## Pard3b (Par-3 family cell polarity regulator beta) in Rattus norvegicus

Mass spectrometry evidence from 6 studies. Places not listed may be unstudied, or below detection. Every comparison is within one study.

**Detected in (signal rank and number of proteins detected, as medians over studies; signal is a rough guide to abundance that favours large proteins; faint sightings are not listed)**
  glomerulus [no. 1600 of 6200 (1 study)]
  kidney tubules [no. 3200 of 5900 (1 study)]
  heart [no. 3600 of 6500 (2 studies, 3200 to 4100)]
  right atrium [no. 3400 of 5700 (1 study)]
  kidney [no. 4000 of 7600 (2 studies, 3400 to 4500)]
  left ventricle [no. 3500 of 5400 (1 study)]
  left atrium [no. 3600 of 5600 (1 study)]
  right ventricle [no. 3600 of 5300 (1 study)]

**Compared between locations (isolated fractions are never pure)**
  tubules vs glomeruli, after ex vivo perifusion, in Rattus norvegicus: 5.1-fold lower (n=3)

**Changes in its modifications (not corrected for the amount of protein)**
  S746 phosphorylation (F1LW22): hyperosmotic stress vs untreated, in differentiated rat L6 myotubes: 2.2-fold higher (n=3)
  S749 phosphorylation (F1LW22): aripiprazole vs untreated, in differentiated rat L6 myotubes: quantified only in aripiprazole (n=4)
  S749 phosphorylation (F1LW22): hyperosmotic stress vs untreated, in differentiated rat L6 myotubes: 2.2-fold higher (n=3)